# Escherichia coli dusB (tRNA-dihydrouridine synthase B)

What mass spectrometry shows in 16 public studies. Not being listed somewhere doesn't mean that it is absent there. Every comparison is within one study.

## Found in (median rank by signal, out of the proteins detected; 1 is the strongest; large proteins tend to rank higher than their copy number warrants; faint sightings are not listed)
  cultured cells (Escherichia coli with Escherichia virus T7)	no. 1400 of 2700 (1 study)
  cultured cells	no. 1400 of 2300 (9 studies, middle half 1300 to 1600)

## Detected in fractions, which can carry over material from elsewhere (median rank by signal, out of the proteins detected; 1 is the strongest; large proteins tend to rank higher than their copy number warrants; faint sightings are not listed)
  cultured cells, OOPS interphase	no. 120 of 470 (1 study)

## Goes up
  45 min outgrowth vs stationary phase (0 min) — Escherichia coli K-12 cells growing in LB — quantified only in 45 min (n=2)
  90 min outgrowth vs stationary phase (0 min) — Escherichia coli K-12 cells growing in LB — quantified only in 90 min (n=2)
  Resc4 expression vs natural metC expression — soluble fraction of E. coli delta metC cells grown in minimal medium to stationary phase — 3.1× (n=3)

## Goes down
  editing-deficient IleRS vs wild-type IleRS, both with clpB deletion and valine added — Escherichia coli K-12 cells — 2× (n=4)
  valine added vs no addition, editing-deficient IleRS with clpB deletion — Escherichia coli K-12 cells — 2.6× (n=4)
  norvaline added vs no addition, editing-deficient IleRS with clpB deletion — Escherichia coli K-12 cells — 1.5× (n=4)
  valine added vs no addition, editing-deficient IleRS — Escherichia coli K-12 cells — 1.8× (n=4)
  carbon starvation (4 h in M9 salts without carbon) vs exponential growth in LB — Escherichia coli K-12 cultures grown in LB — 4.3× (n=2)
  early stationary phase vs exponential phase — OOPS interphase (protein-RNA adducts) from UV-cross-linked Escherichia coli K-12 DH5α cells grown in M9LB medium — 1.4× (n=3)
  sdsR deletion vs wild type — Escherichia coli K-12 MG1655 cells grown in Gutnick minimal medium and nitrogen-starved for 24 h — 1.5× (n=3)